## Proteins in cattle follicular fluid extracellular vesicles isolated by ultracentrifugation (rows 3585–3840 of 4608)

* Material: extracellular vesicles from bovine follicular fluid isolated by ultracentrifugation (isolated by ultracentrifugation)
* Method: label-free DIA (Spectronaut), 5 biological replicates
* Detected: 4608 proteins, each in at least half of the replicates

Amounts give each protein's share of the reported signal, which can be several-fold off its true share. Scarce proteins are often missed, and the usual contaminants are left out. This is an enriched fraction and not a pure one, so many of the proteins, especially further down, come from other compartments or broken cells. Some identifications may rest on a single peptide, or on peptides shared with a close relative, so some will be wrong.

gene_name	accession	protein_name	share (ppm)	detected_in
STK11	A0A4W2BZT9	non-specific serine/threonine protein kinase	11	4/5
POLDIP3	A0A4W2C1M9	DNA polymerase delta interacting protein 3	11	5/5
HEATR6	A0A4W2GJW0	HEAT repeat-containing protein 6	11	5/5
ENGASE	A0A4W2FCL2	mannosyl-glycoprotein endo-beta-N-acetylglucosaminidase	11	5/5
RPP30	A0A4W2GUJ6	Ribonuclease P/MRP subunit p30	11	5/5
STRN4	A0A4W2GUE0	Striatin 4	11	5/5
SAP30BP	A0A4W2E2B8	SAP30 binding protein	11	5/5
PON2	A0A4W2G329	Paraoxonase	11	5/5
DDX25	A0A4W2IGY0	RNA helicase	11	5/5
SPTLC2	A0A4W2D0V2	Serine palmitoyltransferase long chain base subunit 2	11	5/5
POLR2L	A0A4W2BSX3	DNA-directed RNA polymerases I, II, and III subunit RPABC5	11	5/5
B3GNT5	A0A4W2I5H3	Hexosyltransferase	11	5/5
LOC113903441	A0A4W2CLH8	Cystatin-C	11	5/5
DLGAP4	A0A4W2D0N9	DLG associated protein 4	11	5/5
STX8	A0A4W2C4S9	Syntaxin 8	11	5/5
MOB1B	A0A4W2DU86	MOB kinase activator 1B	11	5/5
NAALADL2	A0A4W2G4E6	N-acetylated alpha-linked acidic dipeptidase like 2	11	5/5
TJP1	A0A4W2FTN3	Tight junction protein 1	11	5/5
FGFR1OP	A0A4W2D2U0	FGFR1 oncogene partner	11	5/5
SRBD1	A0A4W2I733	S1 RNA binding domain 1	11	5/5
SRP14	A0A4W2DFA0	Signal recognition particle 14 kDa protein	11	4/5
TRAPPC5	A0A4W2HEV4	Trafficking protein particle complex 5	11	5/5
TMED1	A0A4W2IKI0	Transmembrane p24 trafficking protein 1	11	5/5
ARFGAP3	A0A4W2H842	ADP ribosylation factor GTPase activating protein 3	11	5/5
SYNJ1	A0A4W2IKG3	phosphoinositide 5-phosphatase	11	5/5
KCNE5	A0A4W2GD69	Potassium voltage-gated channel subfamily E regulatory subunit 5	11	5/5
SNX18	A0A4W2HM13	Sorting nexin	11	5/5
CDK6	A0A4W2FPR8	Cyclin dependent kinase 6	11	5/5
GRK2	A0A4W2HYB7	G protein-coupled receptor kinase	11	5/5
USP24	A0A4W2G6K9	ubiquitinyl hydrolase 1	11	5/5
GDAP2	A0A4W2I1E9	Ganglioside induced differentiation associated protein 2	11	5/5
PPM1G	A0A4W2HC11	Protein phosphatase, Mg2+/Mn2+ dependent 1G	11	5/5
PLA2G3	A0A4W2FAZ6	Phospholipase A2 group III	11	5/5
DIP2A	A0A4W2G668	Disco interacting protein 2 homolog A	11	5/5
RBFOX2	A0A4W2DKL1	RNA binding protein fox-1 homolog 2	11	5/5
STX17	A0A4W2EWU2	Syntaxin 17	11	5/5
ATXN3	A0A4W2C7R1	ubiquitinyl hydrolase 1	11	4/5
AGAP3	A0A4W2FTJ3	ArfGAP with GTPase domain, ankyrin repeat and PH domain 3	11	5/5
NAT10	A0A4W2HRK6	RNA cytidine acetyltransferase	11	5/5
RAB12	A0A4W2HMW2	RAB12, member RAS oncogene family	11	5/5
RABEPK	A0A4W2CWH6	Rab9 effector protein with kelch motifs	11	4/5
WDFY3	A0A4W2GAN7	WD repeat and FYVE domain containing 3	11	5/5
IGF1	A0A4W2DM32	Insulin-like growth factor I	11	5/5
BUD31	A0A4W2BKC8	Protein BUD31 homolog	11	5/5
PDE8B	A0A4W2HG56	Phosphodiesterase	11	3/5
NBEAL1	A0A4W2IRG6	Neurobeachin like 1	11	5/5
C7H19orf25	A0A4W2HAZ1	Chromosome 7 C19orf25 homolog	11	4/5
PDAP1	A0A4W2FVS3	PDGFA associated protein 1	11	5/5
GTF2F1	A0A4W2D494	Transcription initiation factor IIF subunit alpha	11	5/5
AP5Z1	A0A4W2G7R2	Adaptor related protein complex 5 subunit zeta 1	11	5/5
COL4A4	A0A4W2G7T6	Insulin receptor substrate 1	11	5/5
CHKB	A0A4W2FG90	Choline kinase beta	11	5/5
VPS53	A0A4W2HTG8	Vacuolar protein sorting-associated protein 53 homolog	11	5/5
CCL21	A0A4W2EUJ6	C-C motif chemokine ligand 21	11	4/5
INTS13	A0A4W2DDE4	Integrator complex subunit 13	11	5/5
SDHA	A0A4W2EK19	Succinate dehydrogenase [ubiquinone] flavoprotein subunit, mitochondrial	11	4/5
SEC62	A0A4W2FXB9	Translocation protein SEC62	11	5/5
POLR1E	A0A4W2F8L9	RNA polymerase I subunit E	11	5/5
ABI3BP	A0A4W2G7H7	ABI family member 3 binding protein	11	5/5
KHDC4	A0A4W2FPV0	KH homology domain-containing protein 4	11	4/5
ST6GAL1	A0A4W2GVG7	ST6 beta-galactoside alpha-2,6-sialyltransferase 1	11	5/5
RAF1	A0A4W2BS84	non-specific serine/threonine protein kinase	11	5/5
A0A4W2HU46	A0A4W2HU46	VOC domain-containing protein	11	5/5
OSBPL11	A0A4W2FEI3	Oxysterol-binding protein	11	4/5
RABEP2	A0A4W2BQY4	Rabaptin, RAB GTPase binding effector protein 2	11	4/5
SLC43A2	A0A4W2FQS7	Solute carrier family 43 member 2	11	5/5
MAOA	A0A4W2G1Z5	Amine oxidase	11	5/5
TARS3	A0A4W2FTE6	threonine--tRNA ligase	11	5/5
ANAPC5	A0A4W2GER8	Anaphase-promoting complex subunit 5	11	5/5
SLC39A10	A0A4W2FFH4	Solute carrier family 39 member 10	11	5/5
FKBP10	A0A4W2IN68	peptidylprolyl isomerase	11	4/5
PURA	A0A4W2FT76	Purine rich element binding protein A	11	5/5
OSBPL10	A0A4W2G688	Oxysterol-binding protein	11	5/5
MED7	A0A4W2GQR3	Mediator of RNA polymerase II transcription subunit 7	11	5/5
SELENOT	A0A4W2FF47	Selenoprotein T	11	5/5
LOC113886452	A0A4W2FF02	Pepsin A	11	4/5
NSL1	A0A4W2C7T5	NSL1 component of MIS12 kinetochore complex	11	5/5
ELP4	A0A4W2E2Y0	Elongator complex protein 4	11	5/5
DKK3	A0A4W2G127	Dickkopf WNT signaling pathway inhibitor 3	11	5/5
CCDC124	A0A4W2FW16	Coiled-coil domain containing 124	11	4/5
DNAAF5	A0A4W2GCG7	Dynein axonemal assembly factor 5	11	5/5
RPS6KB1	A0A4W2BS57	Ribosomal protein S6 kinase	11	4/5
IKBIP	A0A4W2HYZ1	IKBKB interacting protein	11	5/5
RBM25	A0A4W2D2P9	RNA binding motif protein 25	11	5/5
GRN	A0A4W2IGJ2	Granulin precursor	11	5/5
LRP5	A0A4W2GIV2	Low-density lipoprotein receptor-related protein	11	5/5
PRKAR1A	A0A4W2D0C7	Protein kinase cAMP-dependent type I regulatory subunit alpha	11	5/5
RALGAPA1	A0A4W2H1R6	Ral GTPase activating protein catalytic alpha subunit 1	11	5/5
FKBP15	A0A4W2FKN5	peptidylprolyl isomerase	11	5/5
ACP2	A0A4W2GBP7	Acid phosphatase 2, lysosomal	11	4/5
RUFY3	A0A4W2D9G4	RUN and FYVE domain containing 3	11	4/5
KIF23	A0A4W2ES99	Kinesin-like protein	11	5/5
VDAC3	A0A4W2BUG3	Voltage dependent anion channel 3	11	4/5
ARHGEF12	A0A4W2ILB2	Rho guanine nucleotide exchange factor 12	11	5/5
EED	A0A4W2C444	Embryonic ectoderm development	11	5/5
NTM	A0A4W2BNN4	Neurotrimin	10	4/5
STK38L	A0A4W2F011	Serine/threonine kinase 38 like	10	5/5
ERBIN	A0A4W2FVM0	Erbb2 interacting protein	10	5/5
TTI1	A0A4W2D1B9	TELO2 interacting protein 1	10	5/5
ZNF330	A0A4W2BYL9	Zinc finger protein 330	10	4/5
OSBPL9	A0A4W2DIS2	Oxysterol-binding protein	10	5/5
BBS1	A0A4W2HYB1	Bardet-Biedl syndrome 1	10	5/5
GNL3L	A0A4W2E158	G protein nucleolar 3 like	10	5/5
ARHGAP5	A0A4W2H3B3	Rho GTPase activating protein 5	10	5/5
FAM49B	A0A4W2E3Q2	Family with sequence similarity 49 member B	10	5/5
RBMS1	A0A4W2GJI3	RNA binding motif single stranded interacting protein 1	10	3/5
SPART	A0A4W2BR15	Spartin	10	5/5
PRKCD	A0A4W2DQ88	Protein kinase C delta type	10	4/5
WNT5A	A0A4W2F8H8	Protein Wnt	10	5/5
GALK2	A0A4W2G0L9	Galactokinase 2	10	5/5
BAG3	A0A4W2GF17	BCL2 associated athanogene 3	10	5/5
TRIM33	A0A4W2G9X0	RING-type E3 ubiquitin transferase	10	5/5
CAMKK2	A0A4W2CT60	Calcium/calmodulin dependent protein kinase kinase 2	10	5/5
IFI6	A0A4W2FE85	Interferon alpha inducible protein 6	10	4/5
THG1L	A0A4W2IBZ0	Probable tRNA(His) guanylyltransferase	10	4/5
CDC42BPA	A0A4W2GXG5	non-specific serine/threonine protein kinase	10	4/5
PVR	A0A4W2GK96	PVR cell adhesion molecule	10	5/5
GOPC	A0A4W2CC44	Golgi associated PDZ and coiled-coil motif containing	10	5/5
RASA4B	A0A4W2HEC9	RAS p21 protein activator 4B	10	5/5
EMC3	A0A4W2IHQ2	ER membrane protein complex subunit 3	10	5/5
ACSL3	A0A4W2CNS1	Acyl-CoA synthetase long chain family member 3	10	3/5
AGAP1	A0A4W2D8H6	ArfGAP with GTPase domain, ankyrin repeat and PH domain 1	10	3/5
CHID1	A0A4W2H3L5	Chitinase domain containing 1	10	5/5
DCTN5	A0A4W2BRW1	Dynactin subunit 5	10	4/5
BAX	A0A4W2H3U9	BCL2 associated X, apoptosis regulator	10	5/5
COMMD10	A0A4W2D9W6	COMM domain containing 10	10	3/5
ISY1	A0A4W2DU62	ISY1 splicing factor homolog	10	5/5
ELAC2	A0A4W2G1L5	Zinc phosphodiesterase ELAC protein 2	10	5/5
ENPP6	A0A4W2HTN8	Ectonucleotide pyrophosphatase/phosphodiesterase 6	10	5/5
RABL2B	A0A4W2DS16	RAB, member of RAS oncogene family like 2B	10	5/5
UAP1L1	A0A4W2H1M8	UDP-N-acetylglucosamine pyrophosphorylase 1 like 1	10	5/5
EPHA5	A0A4W2DBZ4	receptor protein-tyrosine kinase	10	5/5
MORC3	A0A4W2G7L6	MORC family CW-type zinc finger 3	10	5/5
MCC	A0A4W2GHF0	MCC regulator of WNT signaling pathway	10	5/5
COPZ2	A0A4W2DTN9	Coatomer subunit zeta	10	5/5
WDR33	A0A4W2DHV7	WD repeat domain 33	10	5/5
CRYM	A0A4W2HTH7	Ketimine reductase mu-crystallin	10	4/5
CHD8	A0A4W2GHT6	Chromodomain-helicase-DNA-binding protein 8	10	5/5
DIP2B	A0A4W2DHN2	Disco interacting protein 2 homolog B	10	5/5
BMP6	A0A4W2H3V3	Bone morphogenetic protein 6	10	5/5
FERMT3	A0A4W2FSW5	Fermitin family member 3	10	5/5
TRIP12	A0A4W2G336	E3 ubiquitin-protein ligase	10	5/5
COLEC10	A0A4W2CKZ1	Collectin subfamily member 10	10	5/5
STOM	A0A4W2D7U3	Stomatin	10	5/5
PSMG3	A0A4W2C5S1	Proteasome assembly chaperone 3	10	5/5
RALGPS2	A0A4W2CSC0	Ral GEF with PH domain and SH3 binding motif 2	10	5/5
PODXL	A0A4W2H0Q8	Podocalyxin	10	3/5
RTF1	A0A4W2CZ85	RTF1 homolog, Paf1/RNA polymerase II complex component	10	5/5
TAX1BP3	A0A4W2E0S4	Tax1-binding protein 3	10	5/5
LOC113883816	A0A4W2IGF6	Beta-glucuronidase	10	5/5
KEAP1	A0A4W2H006	Kelch-like ECH-associated protein 1	10	5/5
YY1	A0A4W2C5Y9	YY1 transcription factor	10	5/5
CKB	A0A4W2FT21	creatine kinase	10	5/5
FAM98C	A0A4W2HN83	Family with sequence similarity 98 member C	10	5/5
MYO9B	A0A4W2HTS5	Myosin IXB	10	5/5
TLE3	A0A4W2D822	TLE family member 3, transcriptional corepressor	10	4/5
LSM14A	A0A4W2CGR3	LSM14A mRNA processing body assembly factor	10	5/5
SPATS2	A0A4W2GFF6	Spermatogenesis associated serine rich 2	10	5/5
YTHDC2	A0A4W2I320	RNA helicase	10	5/5
NOTUM	A0A4W2HPG8	Notum, palmitoleoyl-protein carboxylesterase	10	5/5
ARHGAP35	A0A4W2GRV1	Rho GTPase activating protein 35	10	5/5
NGLY1	A0A4W2H5F8	Peptide-N(4)-(N-acetyl-beta-glucosaminyl)asparagine amidase	10	5/5
ANKLE2	A0A4W2HSI5	Ankyrin repeat and LEM domain containing 2	10	4/5
CELF5	A0A4W2D1Z3	Nicalin	10	5/5
OXR1	A0A4W2HM69	Oxidation resistance 1	10	5/5
EBP	A0A4W2BU67	EBP cholestenol delta-isomerase	10	4/5
JMY	A0A4W2D5Q3	Junction mediating and regulatory protein, p53 cofactor	10	5/5
CCNK	A0A4W2C9R9	Cyclin K	10	5/5
FAM78A	A0A4W2FNN1	Family with sequence similarity 78 member A	10	5/5
ERGIC2	A0A4W2H6G1	Endoplasmic reticulum-Golgi intermediate compartment protein	10	5/5
PNN	A0A4W2IA00	Pinin	10	5/5
SKA3	A0A4W2H8V5	Spindle and kinetochore-associated protein 3	10	4/5
NDUFS1	A0A4W2IRJ6	NADH:ubiquinone oxidoreductase core subunit S1	10	4/5
PQBP1	A0A4W2BNZ5	Polyglutamine binding protein 1	10	3/5
ARHGAP12	A0A4W2IH75	Rho GTPase activating protein 12	10	5/5
FAM91A1	A0A4W2CFG0	Family with sequence similarity 91 member A1	10	5/5
PPIL2	A0A4W2CPD8	RING-type E3 ubiquitin transferase	10	5/5
SETD3	A0A4W2C6C2	protein-histidine N-methyltransferase	10	5/5
DCTN6	A0A4W2BZ04	Dynactin subunit 6	10	5/5
ANKRD13A	A0A4W2C940	Ankyrin repeat domain 13A	9.9	4/5
LGALS8	A0A4W2I4E6	Galectin	9.9	4/5
GYG1	A0A4W2HEK5	Glycogenin 1	9.9	5/5
LOC113883425	A0A4W2IHP8	Uncharacterized LOC113883425	9.9	5/5
ADGB	A0A4W2GRG5	Ras-related protein Rab	9.9	5/5
TAPBP	A0A4W2FTR8	TAP binding protein	9.9	5/5
RRP12	A0A4W2H5G6	Ribosomal RNA processing 12 homolog	9.9	5/5
RFFL	A0A4W2GF30	Ring finger and FYVE like domain containing E3 ubiquitin protein ligase	9.9	5/5
COL5A1	A0A4W2F6X6	Collagen type V alpha 1 chain	9.9	5/5
CHEK2	A0A4W2E5N2	Checkpoint kinase 2	9.9	5/5
IFT74	A0A4W2GXA3	Intraflagellar transport 74	9.9	5/5
LMBRD1	A0A4W2GMG2	LMBR1 domain containing 1	9.9	5/5
ARMC9	A0A4W2FZF0	LisH domain-containing protein ARMC9	9.9	4/5
MEN1	A0A4W2DWE4	Menin	9.9	4/5
AKAP8L	A0A4W2DJU3	A-kinase anchoring protein 8 like	9.9	5/5
C12orf57	A0A4W2I3V8	Protein C10	9.8	5/5
TANGO6	A0A4W2GTC5	Transport and golgi organization 6 homolog	9.8	5/5
SPAST	A0A4W2H6N3	Spastin	9.8	5/5
TRAPPC13	A0A4W2HME3	Trafficking protein particle complex subunit 13	9.8	5/5
MAP4K4	A0A4W2FPB5	Mitogen-activated protein kinase kinase kinase kinase 4	9.8	5/5
LRP6	A0A4W2FI69	Low-density lipoprotein receptor-related protein	9.8	5/5
IFT140	A0A4W2H7N4	Intraflagellar transport 140	9.8	5/5
VPS26C	A0A4W2E2L5	VPS26 endosomal protein sorting factor C	9.8	5/5
RFC5	A0A4W2DZN7	Replication factor C subunit 5	9.8	5/5
LOC113895718	A0A4W2GFY3	Stefin-C	9.8	5/5
YIF1B	A0A4W2FMX6	Protein YIF1	9.8	5/5
IFT80	A0A4W2EVR7	Intraflagellar transport 80	9.8	4/5
FNTB	A0A4W2HCA3	Protein farnesyltransferase subunit beta	9.7	5/5
CDC123	A0A4W2FQC0	Cell division cycle protein 123 homolog	9.7	5/5
LOC113877996	A0A4W2I1M8	C-C motif chemokine 14-like	9.7	5/5
STK38	A0A4W2HEZ6	Serine/threonine kinase 38	9.7	4/5
ITM2C	A0A4W2EGI8	Integral membrane protein 2	9.7	5/5
CCDC88A	A0A4W2CFA7	Coiled-coil domain containing 88A	9.7	5/5
EIF2D	A0A4W2CJJ5	Eukaryotic translation initiation factor 2D	9.7	4/5
KHNYN	A0A4W2D2R0	KH and NYN domain containing	9.7	4/5
WDR7	A0A4W2GQJ3	WD repeat domain 7	9.7	5/5
HAUS2	A0A4W2CYU0	HAUS augmin like complex subunit 2	9.6	5/5
WDR73	A0A4W2HUF6	Neuromedin B	9.6	5/5
TRIM24	A0A4W2D0D5	Tripartite motif containing 24	9.6	5/5
RRAS	A0A4W2H5W5	RAS related	9.6	5/5
MAPRE2	A0A4W2BPV1	Microtubule associated protein RP/EB family member 2	9.6	5/5
NUMBL	A0A4W2G437	Numb-like protein	9.6	3/5
CDK5RAP2	A0A4W2FDS1	CDK5 regulatory subunit-associated protein 2	9.6	4/5
JAK1	A0A4W2DG60	Tyrosine-protein kinase	9.6	5/5
UQCRC1	A0A4W2I344	Cytochrome b-c1 complex subunit 1, mitochondrial	9.6	4/5
ERMP1	A0A4W2CYS8	Endoplasmic reticulum metallopeptidase 1	9.6	5/5
CBWD1	A0A4W2G2W1	COBW domain containing 1	9.6	5/5
PCYT2	A0A4W2E036	ethanolamine-phosphate cytidylyltransferase	9.6	5/5
IRF2BP2	A0A4W2IAH5	Interferon regulatory factor 2 binding protein 2	9.6	5/5
PPP1R9A	A0A4W2FYD8	Protein phosphatase 1 regulatory subunit 9A	9.6	5/5
RBM3	A0A4W2C8B3	RNA binding motif protein 3	9.6	4/5
UBXN4	A0A4W2HVG5	UBX domain protein 4	9.5	5/5
ARFGAP1	A0A4W2CRV6	ADP ribosylation factor GTPase activating protein 1	9.5	5/5
RAB11FIP5	A0A4W2HHE3	RAB11 family interacting protein 5	9.5	5/5
CEP170	A0A4W2CRR8	Centrosomal protein 170	9.5	5/5
PTPRM	A0A4W2BSA2	protein-tyrosine-phosphatase	9.5	5/5
RPRD1A	A0A4W2C6Q3	Regulation of nuclear pre-mRNA domain-containing protein	9.5	5/5
PTPRK	A0A4W2IND3	protein-tyrosine-phosphatase	9.5	5/5
PLEKHA5	A0A4W2DI90	Pleckstrin homology domain containing A5	9.5	4/5
DIAPH1	A0A4W2G1R1	Diaphanous related formin 1	9.5	4/5
NOSIP	A0A4W2EDR2	Nitric oxide synthase-interacting protein	9.5	4/5
ERO1A	A0A4W2F9L3	Endoplasmic reticulum oxidoreductase 1 alpha	9.5	4/5
NDC80	A0A4W2HSD7	Kinetochore protein NDC80	9.5	5/5
TRIM32	A0A4W2FDB5	RING-type E3 ubiquitin transferase	9.5	5/5
LPCAT1	A0A4W2CZ29	Lysophosphatidylcholine acyltransferase 1	9.4	5/5
CBX1	A0A4W2F6Q7	Chromobox 1	9.4	4/5
CSRP3	A0A4W2GPV1	Cysteine and glycine rich protein 3	9.4	5/5
THUMPD1	A0A4W2BW14	THUMP domain containing 1	9.4	5/5
BRAP	A0A4W2GRB8	BRCA1 associated protein	9.4	4/5
DHRS7B	A0A4W2C430	Dehydrogenase/reductase 7B	9.4	5/5
CBLB	A0A4W2HWF9	E3 ubiquitin-protein ligase CBL	9.4	5/5
PDCL3	A0A4W2FR85	Phosducin like 3	9.4	4/5
CPOX	A0A4W2I3U7	coproporphyrinogen oxidase	9.4	5/5
NBEA	A0A4W2DL84	Neurobeachin	9.4	5/5
NDE1	A0A4W2BUT9	NudE neurodevelopment protein 1	9.4	4/5
STK39	A0A4W2DEK9	non-specific serine/threonine protein kinase	9.4	5/5
PTPRS	A0A4W2FQN2	protein-tyrosine-phosphatase	9.4	5/5